## Drosophila melanogaster CG5181 (SOSS complex subunit B homolog) [Q9VM17]

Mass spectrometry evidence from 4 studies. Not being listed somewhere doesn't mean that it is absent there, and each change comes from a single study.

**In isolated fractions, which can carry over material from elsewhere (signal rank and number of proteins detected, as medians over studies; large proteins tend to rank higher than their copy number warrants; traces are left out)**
* embryo, nucleus [#440 of 3600 (1 study)]

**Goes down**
* P. entomophila infection (16 h) vs uninfected — dissected guts of adult male Drosophila melanogaster — 1.6× (n=5)
* P. entomophila infection (16 h) vs uninfected — dissected guts of adult female Drosophila melanogaster — 1.7× (n=5)

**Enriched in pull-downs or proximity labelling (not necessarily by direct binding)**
* formaldehyde crosslinked vs non-crosslinked — oligo-dT polyA+ RNA pull-downs from Drosophila S2 cells — quantified only in FA (n=3)
* FLAG-dIntS13 wild-type pull-down vs naive cells pull-down — anti-FLAG pull-downs from nuclear extracts of Drosophila S2 cells — 9.6× (n=3)